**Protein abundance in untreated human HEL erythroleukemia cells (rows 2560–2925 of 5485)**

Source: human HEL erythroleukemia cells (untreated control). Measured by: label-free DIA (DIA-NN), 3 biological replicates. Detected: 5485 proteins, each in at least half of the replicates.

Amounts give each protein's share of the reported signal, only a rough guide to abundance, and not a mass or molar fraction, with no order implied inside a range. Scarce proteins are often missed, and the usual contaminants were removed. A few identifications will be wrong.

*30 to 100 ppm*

| Gene | Name |
| --- | --- |
| ABCB1 | ATP-dependent translocase ABCB1 |
| ABCC4 | ATP-binding cassette sub-family C member 4 |
| ABCD3 | ATP-binding cassette sub-family D member 3 |
| ABHD16A | Phosphatidylserine lipase ABHD16A |
| ABRAXAS2 | BRISC complex subunit Abraxas 2 |
| ABT1 | Activator of basal transcription 1 |
| ACAA1 | 3-ketoacyl-CoA thiolase, peroxisomal |
| ACAP2 | Arf-GAP with coiled-coil, ANK repeat and PH domain-containing protein 2 |
| ACOT9 | Acyl-coenzyme A thioesterase 9, mitochondrial |
| ACSL1 | Long-chain-fatty-acid--CoA ligase 1 |
| ADGB | Androglobin |
| ADPGK | ADP-dependent glucokinase |
| AGO1 | Protein argonaute-1 |
| AKAP1 | A-kinase anchor protein 1, mitochondrial |
| ALOX12 | Polyunsaturated fatty acid lipoxygenase ALOX12 |
| AMFR | E3 ubiquitin-protein ligase AMFR |
| ANGEL2 | Protein angel homolog 2 |
| ANKRD17 | Ankyrin repeat domain-containing protein 17 |
| ANKRD28 | Serine/threonine-protein phosphatase 6 regulatory ankyrin repeat subunit A |
| ANTXR2 | Anthrax toxin receptor 2 |
| AP3S1 | AP-3 complex subunit sigma-1 |
| APBB1IP | Amyloid beta A4 precursor protein-binding family B member 1-interacting protein |
| APOO | MICOS complex subunit MIC26 |
| ARFGAP1 | ADP-ribosylation factor GTPase-activating protein 1 |
| ARFGEF2 | Brefeldin A-inhibited guanine nucleotide-exchange protein 2 |
| ARMC1 | Armadillo repeat-containing protein 1 |
| ARMT1 | Damage-control phosphatase ARMT1 |
| ASAP1 | Arf-GAP with SH3 domain, ANK repeat and PH domain-containing protein 1 |
| ATL3 | Atlastin-3 |
| ATP1A3 | Sodium/potassium-transporting ATPase subunit alpha-3 |
| BABAM2 | BRISC and BRCA1-A complex member 2 |
| BAIAP2 | BAR/IMD domain-containing adapter protein 2 |
| BAZ1B | Tyrosine-protein kinase BAZ1B |
| BRD9 | Bromodomain-containing protein 9 |
| C12orf57 | Protein C10 |
| C1orf52 | UPF0690 protein C1orf52 |
| C2orf49 | Ashwin |
| C9orf78 | Splicing factor C9orf78 |
| CASP7 | Caspase-7 |
| CASP8 | Caspase-8 |
| CAST | Calpastatin |
| CAVIN2 | Caveolae-associated protein 2 |
| CCDC43 | Coiled-coil domain-containing protein 43 |
| CCDC6 | Coiled-coil domain-containing protein 6 |
| CDCA3 | Cell division cycle-associated protein 3 |
| CDK12 | Cyclin-dependent kinase 12 |
| CDK2AP1 | Cyclin-dependent kinase 2-associated protein 1 |
| CDKAL1 | Threonylcarbamoyladenosine tRNA methylthiotransferase |
| CDKN2C | Cyclin-dependent kinase 4 inhibitor C |
| CGGBP1 | CGG triplet repeat-binding protein 1 |
| CHAF1B | Chromatin assembly factor 1 subunit B |
| CHAMP1 | Chromosome alignment-maintaining phosphoprotein 1 |
| CHEK1 | Serine/threonine-protein kinase Chk1 |
| CHMP1A | Charged multivesicular body protein 1a |
| CLEC11A | C-type lectin domain family 11 member A |
| CLIC2 | Chloride intracellular channel protein 2 |
| CLP1 | Polyribonucleotide 5'-hydroxyl-kinase Clp1 |
| CLSPN | Claspin |
| CNN3 | Calponin-3 |
| COA4 | Cytochrome c oxidase assembly factor 4 homolog, mitochondrial |
| COPS7A | COP9 signalosome complex subunit 7a |
| COQ9 | Ubiquinone biosynthesis protein COQ9, mitochondrial |
| CPPED1 | Serine/threonine-protein phosphatase CPPED1 |
| CPSF4 | Cleavage and polyadenylation specificity factor subunit 4 |
| CSNK1A1 | Casein kinase I isoform alpha |
| CST7 | Cystatin-F |
| CTBS | Di-N-acetylchitobiase |
| CTSZ | Cathepsin Z |
| CUL4A | Cullin-4A |
| CUTC | Copper homeostasis protein cutC homolog |
| CXXC5 | CXXC-type zinc finger protein 5 |
| CYBA | Cytochrome b-245 light chain |
| CYBRD1 | Plasma membrane ascorbate-dependent reductase CYBRD1 |
| DAP3 | Small ribosomal subunit protein mS29 |
| DCAF13 | DDB1- and CUL4-associated factor 13 |
| DCAF7 | DDB1- and CUL4-associated factor 7 |
| DCAKD | Dephospho-CoA kinase domain-containing protein |
| DCP1A | mRNA-decapping enzyme 1A |
| DDX50 | ATP-dependent RNA helicase DDX50 |
| DDX60 | Probable ATP-dependent RNA helicase DDX60 |
| DHODH | Dihydroorotate dehydrogenase (quinone), mitochondrial |
| DHX8 | ATP-dependent RNA helicase DHX8 |
| DIDO1 | Death-inducer obliterator 1 |
| DIMT1 | Dimethyladenosine transferase |
| DLG1 | Disks large homolog 1 |
| DLGAP5 | Disks large-associated protein 5 |
| DNAJC11 | DnaJ homolog subfamily C member 11 |
| DNM1 | Dynamin-1 |
| DOCK7 | Dedicator of cytokinesis protein 7 |
| DOK2 | Docking protein 2 |
| DPM1 | Dolichol-phosphate mannosyltransferase subunit 1 |
| DRG2 | Developmentally-regulated GTP-binding protein 2 |
| DUSP12 | Dual specificity protein phosphatase 12 |
| ELF1 | ETS-related transcription factor Elf-1 |
| ELOA | Elongin-A |
| ELP1 | Elongator complex protein 1 |
| EMC3 | ER membrane protein complex subunit 3 |
| EPDR1 | Mammalian ependymin-related protein 1 |
| EPHX2 | Bifunctional epoxide hydrolase 2 |
| ERAP1 | Endoplasmic reticulum aminopeptidase 1 |
| ERO1A | ERO1-like protein alpha |
| ESYT2 | Extended synaptotagmin-2 |
| EXOSC4 | Exosome complex component RRP41 |
| FAHD2A | Oxaloacetate tautomerase FAHD2A, mitochondrial |
| FAR1 | Fatty acyl-CoA reductase 1 |
| FES | Tyrosine-protein kinase Fes/Fps |
| FGD3 | FYVE, RhoGEF and PH domain-containing protein 3 |
| FHOD1 | FH1/FH2 domain-containing protein 1 |
| FLYWCH2 | FLYWCH family member 2 |
| FMNL1 | Formin-like protein 1 |
| FN1 | Fibronectin |
| FN3K | Fructosamine-3-kinase |
| FN3KRP | Ketosamine-3-kinase |
| FXR2 | RNA-binding protein FXR2 |
| GCLC | Glutamate--cysteine ligase catalytic subunit |
| GCSAML | Germinal center-associated signaling and motility-like protein |
| GDI1 | Rab GDP dissociation inhibitor alpha |
| GEMIN6 | Gem-associated protein 6 |
| GET4 | Golgi to ER traffic protein 4 homolog |
| GHITM | Growth hormone-inducible transmembrane protein |
| GINS2 | DNA replication complex GINS protein PSF2 |
| GIT2 | ARF GTPase-activating protein GIT2 |
| GLMN | Glomulin |
| GNAI1 | Guanine nucleotide-binding protein G(i) subunit alpha-1 |
| GOLPH3 | Golgi phosphoprotein 3 |
| GPD1L | Glycerol-3-phosphate dehydrogenase 1-like protein |
| GSDMD | Gasdermin-D |
| GTF3C4 | General transcription factor 3C polypeptide 4 |
| H1-10 | Histone H1.10 |
| HCCS | Holocytochrome c-type synthase |
| HECTD1 | E3 ubiquitin-protein ligase HECTD1 |
| HSDL2 | Hydroxysteroid dehydrogenase-like protein 2 |
| HSPA14 | Heat shock 70 kDa protein 14 |
| IFI16 | Gamma-interferon-inducible protein 16 |
| IGFBP2 | Insulin-like growth factor-binding protein 2 |
| IGFBP5 | Insulin-like growth factor-binding protein 5 |
| ILVBL | 2-hydroxyacyl-CoA lyase 2 |
| IMP3 | U3 small nucleolar ribonucleoprotein protein IMP3 |
| INTS1 | Integrator complex subunit 1 |
| IREB2 | Iron-responsive element-binding protein 2 |
| ITPR1 | Inositol 1,4,5-trisphosphate-gated calcium channel ITPR1 |
| ITSN2 | Intersectin-2 |
| KANK2 | KN motif and ankyrin repeat domain-containing protein 2 |
| KAT2A | Histone acetyltransferase KAT2A |
| KCMF1 | E3 ubiquitin-protein ligase KCMF1 |
| KDM2A | Lysine-specific demethylase 2A |
| KIAA1143 | Uncharacterized protein KIAA1143 |
| KRT18 | Keratin, type I cytoskeletal 18 |
| LAMTOR3 | Ragulator complex protein LAMTOR3 |
| LARP4B | La-related protein 4B |
| LAT | Linker for activation of T-cells family member 1 |
| LNPK | Endoplasmic reticulum junction formation protein lunapark |
| LPCAT3 | Lysophospholipid acyltransferase 5 |
| LRRC57 | Leucine-rich repeat-containing protein 57 |
| LSM1 | U6 snRNA-associated Sm-like protein LSm1 |
| LSM2 | U6 snRNA-associated Sm-like protein LSm2 |
| LTBP1 | Latent-transforming growth factor beta-binding protein 1 |
| LTN1 | E3 ubiquitin-protein ligase listerin |
| LTV1 | Protein LTV1 homolog |
| LYPLAL1 | Lysophospholipase-like protein 1 |
| MAFG | Transcription factor MafG |
| MAP1S | Microtubule-associated protein 1S |
| MAP2K2 | Dual specificity mitogen-activated protein kinase kinase 2 |
| MAP7 | Ensconsin |
| MAP7D1 | MAP7 domain-containing protein 1 |
| MBOAT7 | Membrane-bound acylglycerophosphatidylinositol O-acyltransferase MBOAT7 |
| MCEE | Methylmalonyl-CoA epimerase, mitochondrial |
| MCRIP1 | Mapk-regulated corepressor-interacting protein 1 |
| MECR | Enoyl-[acyl-carrier-protein] reductase, mitochondrial |
| MED30 | Mediator of RNA polymerase II transcription subunit 30 |
| MEIS1 | Homeobox protein Meis1 |
| MGAT1 | Alpha-1,3-mannosyl-glycoprotein 2-beta-N-acetylglucosaminyltransferase |
| MKRN2 | E3 ubiquitin-protein ligase makorin-2 |
| MLH1 | DNA mismatch repair protein Mlh1 |
| MLKL | Mixed lineage kinase domain-like protein |
| MORC3 | MORC family CW-type zinc finger protein 3 |
| MPI | Mannose-6-phosphate isomerase |
| MRM1 | rRNA methyltransferase 1, mitochondrial |
| MRM3 | rRNA methyltransferase 3, mitochondrial |
| MRPL15 | Large ribosomal subunit protein uL15m |
| MRPL44 | Large ribosomal subunit protein mL44 |
| MRPS16 | Small ribosomal subunit protein bS16m |
| MRPS18B | Small ribosomal subunit protein mS40 |
| MRPS25 | Small ribosomal subunit protein mS25 |
| MRTFB | Myocardin-related transcription factor B |
| MSI2 | RNA-binding protein Musashi homolog 2 |
| MTFP1 | Mitochondrial fission process protein 1 |
| MTHFS | 5-formyltetrahydrofolate cyclo-ligase |
| MTOR | Serine/threonine-protein kinase mTOR |
| MTUS2 | Microtubule-associated tumor suppressor candidate 2 |
| MTX2 | Metaxin-2 |
| MYO9B | Unconventional myosin-IXb |
| NAPG | Gamma-soluble NSF attachment protein |
| NCBP3 | Nuclear cap-binding protein subunit 3 |
| NCDN | Neurochondrin |
| NDUFA11 | NADH dehydrogenase [ubiquinone] 1 alpha subcomplex subunit 11 |
| NDUFAF2 | NADH dehydrogenase [ubiquinone] 1 alpha subcomplex assembly factor 2 |
| NDUFB8 | NADH dehydrogenase [ubiquinone] 1 beta subcomplex subunit 8, mitochondrial |
| NDUFC2 | NADH dehydrogenase [ubiquinone] 1 subunit C2 |
| NDUFS4 | NADH dehydrogenase [ubiquinone] iron-sulfur protein 4, mitochondrial |
| NENF | Neudesin |
| NFU1 | NFU1 iron-sulfur cluster scaffold homolog, mitochondrial |
| NFYB | Nuclear transcription factor Y subunit beta |
| NMD3 | 60S ribosomal export protein NMD3 |
| NOL11 | Nucleolar protein 11 |
| NOL7 | U3 small nucleolar RNA-associated protein NOL7 |
| NOSIP | Nitric oxide synthase-interacting protein |
| NQO2 | Ribosyldihydronicotinamide dehydrogenase [quinone] |
| NRM | Nurim |
| NSD3 | Histone-lysine N-methyltransferase NSD3 |
| NSUN4 | 5-cytosine rRNA methyltransferase NSUN4 |
| NT5C | 5'(3')-deoxyribonucleotidase, cytosolic type |
| NUCB2 | Nucleobindin-2 |
| NUDT19 | Acyl-coenzyme A diphosphatase NUDT19 |
| NUDT2 | Bis(5'-nucleosyl)-tetraphosphatase [asymmetrical] |
| NUP160 | Nuclear pore complex protein Nup160 |
| NUP188 | Nucleoporin NUP188 |
| NXT1 | NTF2-related export protein 1 |
| OGFOD1 | Prolyl 3-hydroxylase OGFOD1 |
| OGFR | Opioid growth factor receptor |
| OPA3 | Optic atrophy 3 protein |
| OSTM1 | Osteopetrosis-associated transmembrane protein 1 |
| OVCA2 | Esterase OVCA2 |
| P4HA1 | Prolyl 4-hydroxylase subunit alpha-1 |
| PAAF1 | Proteasomal ATPase-associated factor 1 |
| PACS1 | Phosphofurin acidic cluster sorting protein 1 |
| PAK1IP1 | p21-activated protein kinase-interacting protein 1 |
| PAPOLA | Poly(A) polymerase alpha |
| PCCB | Propionyl-CoA carboxylase beta chain, mitochondrial |
| PCTP | Phosphatidylcholine transfer protein |
| PDLIM2 | PDZ and LIM domain protein 2 |
| PDRG1 | p53 and DNA damage-regulated protein 1 |
| PDS5B | Sister chromatid cohesion protein PDS5 homolog B |
| PHAX | Phosphorylated adapter RNA export protein |
| PI4K2A | Phosphatidylinositol 4-kinase type 2-alpha |
| PINX1 | PIN2/TERF1-interacting telomerase inhibitor 1 |
| PIP4K2A | Phosphatidylinositol 5-phosphate 4-kinase type-2 alpha |
| PIP4K2C | Phosphatidylinositol 5-phosphate 4-kinase type-2 gamma |
| PITPNA | Phosphatidylinositol transfer protein alpha isoform |
| PLEKHF2 | Pleckstrin homology domain-containing family F member 2 |
| PLK1 | Serine/threonine-protein kinase PLK1 |
| PLXNB2 | Plexin-B2 |
| PMM2 | Phosphomannomutase 2 |
| PNKP | Bifunctional polynucleotide phosphatase/kinase |
| POFUT1 | GDP-fucose protein O-fucosyltransferase 1 |
| POLA1 | DNA polymerase alpha catalytic subunit |
| POLR1B | DNA-directed RNA polymerase I subunit RPA2 |
| PPHLN1 | Periphilin-1 |
| PPM1B | Protein phosphatase 1B |
| PPP1R2 | Protein phosphatase inhibitor 2 |
| PRIM2 | DNA primase large subunit |
| PRKCD | Protein kinase C delta type |
| PROSER2 | Proline and serine-rich protein 2 |
| PRPS2 | Ribose-phosphate pyrophosphokinase 2 |
| PRPSAP2 | Phosphoribosyl pyrophosphate synthase-associated protein 2 |
| PSMB6 | Proteasome subunit beta type-6 |
| PTGES2 | Prostaglandin E synthase 2 |
| PTPN12 | Tyrosine-protein phosphatase non-receptor type 12 |
| PTPN23 | Tyrosine-protein phosphatase non-receptor type 23 |
| PUS7 | Pseudouridylate synthase 7 homolog |
| PYGB | Glycogen phosphorylase, brain form |
| RABL6 | Rab-like protein 6 |
| RAC3 | Ras-related C3 botulinum toxin substrate 3 |
| RAP2B | Ras-related protein Rap-2b |
| RBM15 | RNA-binding protein 15 |
| RBM38 | RNA-binding protein 38 |
| RBM6 | RNA-binding protein 6 |
| RDH11 | Retinol dehydrogenase 11 |
| RGS18 | Regulator of G-protein signaling 18 |
| RHOT1 | Mitochondrial Rho GTPase 1 |
| RILPL2 | RILP-like protein 2 |
| RNASEH2A | Ribonuclease H2 subunit A |
| RNF114 | E3 ubiquitin-protein ligase RNF114 |
| RNF214 | RING finger protein 214 |
| RPIA | Ribose-5-phosphate isomerase |
| RPRD1A | Regulation of nuclear pre-mRNA domain-containing protein 1A |
| RRP7A | Ribosomal RNA-processing protein 7 homolog A |
| RSRC2 | Arginine/serine-rich coiled-coil protein 2 |
| SAAL1 | Protein SAAL1 |
| SAMD1 | Sterile alpha motif domain-containing protein 1 |
| SATB1 | DNA-binding protein SATB1 |
| SBDS | Ribosome maturation protein SBDS |
| SCAF8 | SR-related and CTD-associated factor 8 |
| SCFD1 | Sec1 family domain-containing protein 1 |
| SDAD1 | Protein SDA1 homolog |
| SEC24A | Protein transport protein Sec24A |
| SEPTIN5 | Septin-5 |
| SERPING1 | Plasma protease C1 inhibitor |
| SFXN3 | Sideroflexin-3 |
| SIN3A | Paired amphipathic helix protein Sin3a |
| SKA3 | Spindle and kinetochore-associated protein 3 |
| SLC1A4 | Neutral amino acid transporter A |
| SLC37A4 | Glucose-6-phosphate exchanger SLC37A4 |
| SLC39A14 | Metal cation symporter ZIP14 |
| SLC7A1 | High affinity cationic amino acid transporter 1 |
| SLX9 | Ribosome biogenesis protein SLX9 homolog |
| SMAP1 | Stromal membrane-associated protein 1 |
| SMAP2 | Stromal membrane-associated protein 2 |
| SMARCA4 | SWI/SNF-related matrix-associated actin-dependent regulator of chromatin subfamily A member 4 |
| SMG6 | Telomerase-binding protein EST1A |
| SMIM20 | Small integral membrane protein 20 |
| SNAP29 | Synaptosomal-associated protein 29 |
| SP1 | Transcription factor Sp1 |
| SPTLC1 | Serine palmitoyltransferase 1 |
| SS18 | Protein SSXT |
| SSR3 | Translocon-associated protein subunit gamma |
| SSU72 | RNA polymerase II subunit A C-terminal domain phosphatase SSU72 |
| STUB1 | E3 ubiquitin-protein ligase CHIP |
| STXBP6 | Syntaxin-binding protein 6 |
| SUGP2 | SURP and G-patch domain-containing protein 2 |
| SULT1A1 | Sulfotransferase 1A1 |
| SUPV3L1 | ATP-dependent RNA helicase SUPV3L1, mitochondrial |
| SYAP1 | Synapse-associated protein 1 |
| SYK | Tyrosine-protein kinase SYK |
| SYMPK | Symplekin |
| TAF12 | Transcription initiation factor TFIID subunit 12 |
| TBCD | Tubulin-specific chaperone D |
| TBL1XR1 | F-box-like/WD repeat-containing protein TBL1XR1 |
| TBL2 | Transducin beta-like protein 2 |
| TBL3 | Transducin beta-like protein 3 |
| THEM6 | Protein THEM6 |
| THOC7 | THO complex subunit 7 |
| TIA1 | Cytotoxic granule associated RNA binding protein TIA1 |
| TIMM17B | Mitochondrial import inner membrane translocase subunit Tim17-B |
| TM7SF3 | Transmembrane 7 superfamily member 3 |
| TM9SF2 | Transmembrane 9 superfamily member 2 |
| TMEM41B | Transmembrane protein 41B |
| TMEM70 | Transmembrane protein 70, mitochondrial |
| TMEM87A | Transmembrane protein 87A |
| TMOD2 | Tropomodulin-2 |
| TNKS1BP1 | 182 kDa tankyrase-1-binding protein |
| TNPO2 | Transportin-2 |
| TPPP3 | Tubulin polymerization-promoting protein family member 3 |
| TRAFD1 | TRAF-type zinc finger domain-containing protein 1 |
| TRIM24 | Transcription intermediary factor 1-alpha |
| TRIM33 | E3 ubiquitin-protein ligase TRIM33 |
| TRMT5 | tRNA (guanine(37)-N(1))-methyltransferase |
| TRMT61A | tRNA (adenine(58)-N(1))-methyltransferase catalytic subunit TRMT61A |
| TSPO | Translocator protein |
| TUBB1 | Tubulin beta-1 chain |
| TXLNG | Gamma-taxilin |
| UBE2R2 | Ubiquitin-conjugating enzyme E2 R2 |
| UBFD1 | Ubiquitin domain-containing protein UBFD1 |
| UBL4A | Ubiquitin-like protein 4A |
| UBR1 | E3 ubiquitin-protein ligase UBR1 |
| UCHL3 | Ubiquitin carboxyl-terminal hydrolase isozyme L3 |
| USP10 | Ubiquitin carboxyl-terminal hydrolase 10 |
| USP15 | Ubiquitin carboxyl-terminal hydrolase 15 |
| USP19 | Ubiquitin carboxyl-terminal hydrolase 19 |
| USP24 | Ubiquitin carboxyl-terminal hydrolase 24 |
| USP48 | Ubiquitin carboxyl-terminal hydrolase 48 |
| USP9X | Ubiquitin carboxyl-terminal hydrolase 9X |
| UTP3 | Something about silencing protein 10 |
| VPS28 | Vacuolar protein sorting-associated protein 28 homolog |
| WDR3 | WD repeat-containing protein 3 |
| WDR4 | tRNA (guanine-N(7)-)-methyltransferase non-catalytic subunit WDR4 |
| WDR82 | WD repeat-containing protein 82 |
| WIZ | Protein Wiz |
| XAB2 | Pre-mRNA-splicing factor SYF1 |
| ZC3H11A | Zinc finger CCCH domain-containing protein 11A |
| ZC3H14 | Zinc finger CCCH domain-containing protein 14 |
| ZEB2 | Zinc finger E-box-binding homeobox 2 |
| ZMYM2 | Zinc finger MYM-type protein 2 |
| ZNF330 | Zinc finger protein 330 |
| ZNF385A | Zinc finger protein 385A |
| ZNRD2 | Protein ZNRD2 |